Title: Cldnd1 – Claudin domain containing 1, Rattus norvegicus

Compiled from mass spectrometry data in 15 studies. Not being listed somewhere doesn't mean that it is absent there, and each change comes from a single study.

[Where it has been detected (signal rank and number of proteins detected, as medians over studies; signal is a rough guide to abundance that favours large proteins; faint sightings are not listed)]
INS-1E cells | rank 2700 of 10000 (1 study)
hippocampus | rank 2900 of 8000 (3 studies, 2800 to 5100)
glomerulus | rank 2600 of 6200 (1 study)
medial prefrontal cortex | rank 2800 of 4500 (1 study)
nucleus accumbens | rank 3700 of 5900 (2 studies, 2700 to 4700)
cultured neuronal cells | rank 3900 of 6300 (1 study)
kidney tubules | rank 3800 of 5900 (1 study)
spinal cord | rank 4100 of 6900 (2 studies, 3900 to 4300)
frontal cortex | rank 4200 of 6700 (1 study)
kidney | rank 5000 of 7600 (2 studies, 4700 to 5400)
neurointermediate lobe of pituitary | rank 5100 of 7400 (2 studies, 4900 to 5300)

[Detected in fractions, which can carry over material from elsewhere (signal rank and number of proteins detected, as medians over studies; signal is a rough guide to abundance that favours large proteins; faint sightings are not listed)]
INS-1E cells, nucleus | rank 1400 of 9300 (1 study)
INS-1E cells, membranes | rank 2400 of 9300 (1 study)

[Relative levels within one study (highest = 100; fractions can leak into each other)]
fractions of INS-1E cells: nucleus 100, membranes 34, whole 32, cytoplasm 6

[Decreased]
membrane-enriched fraction of rat L6 myoblast cell line differentiated into myotubes | 3 days of differentiation vs undifferentiated myoblasts | 1.4-fold (n=3)
membrane-enriched fraction of rat L6 myoblast cell line differentiated into myotubes | 7-day myotubes vs undifferentiated myoblasts | 1.7-fold (n=3)

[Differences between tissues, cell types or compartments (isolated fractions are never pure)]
Rattus norvegicus INS-1E cells | cytoplasm vs total lysate | 7.2-fold lower (n=3)
Rattus norvegicus INS-1E cells | nucleus vs total lysate | 3-fold higher (n=3)
Rattus norvegicus | tubules vs glomeruli, after ex vivo perifusion | 3.2-fold lower (n=3)